## Calcium-dependent protein kinase 1 (CPK1), Arabidopsis thaliana

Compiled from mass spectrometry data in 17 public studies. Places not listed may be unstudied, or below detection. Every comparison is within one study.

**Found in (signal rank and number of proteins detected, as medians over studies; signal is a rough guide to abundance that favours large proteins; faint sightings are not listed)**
cell suspension culture: no. 2200 of 4800 (1 study)
leaf epidermis: no. 2000 of 3700 (1 study)
cultured cells: no. 2000 of 3500 (3 studies, 1900 to 3800)
seedling: no. 2600 of 5400 (4 studies, 1600 to 3200)
root: no. 3100 of 5700 (4 studies, 2400 to 4000)
seed: no. 4300 of 7800 (1 study)
whole plant: no. 5000 of 8400 (2 studies, 4300 to 5700)

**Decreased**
Arabidopsis thaliana plants | nitrogen starvation vs control with nitrogen, in atg7 knockout | 1.6-fold (n=4)
Arabidopsis thaliana plants | nitrogen starvation vs control with nitrogen, in atg8 nine-gene mutant | 1.7-fold (n=4)

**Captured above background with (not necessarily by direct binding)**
streptavidin pull-downs from 5-day-old Arabidopsis thaliana whole seedlings | TurboID-YFP-LTI6b pull-down vs no-bait background control, in Col-0 | quantified only in Col-0 LTI6b bait (n=3)
streptavidin pull-downs from biotin-treated Col-0 seedlings expressing TurboID-YFP-LTI6b vs streptavidin pull-downs from biotin-treated Col-0 seedlings without TurboID construct | TurboID-YFP-LTI6b pull-down vs untagged Col-0 background | quantified only in LTI6b in Col-0 (n=3)
streptavidin pull-downs from biotin-treated rhm1-1 mutant seedlings expressing TurboID-YFP-LTI6b vs streptavidin pull-downs from biotin-treated rhm1-1 mutant seedlings without TurboID construct | TurboID-YFP-LTI6b pull-down vs untagged rhm1-1 background | quantified only in LTI6b in rhm1-1 (n=3)

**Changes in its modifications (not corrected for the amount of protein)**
S129 and/or S130 phosphorylation (Q06850): Arabidopsis thaliana suspension cell cultures | phosphite vs phosphate-starved | 3.6-fold higher (n=3)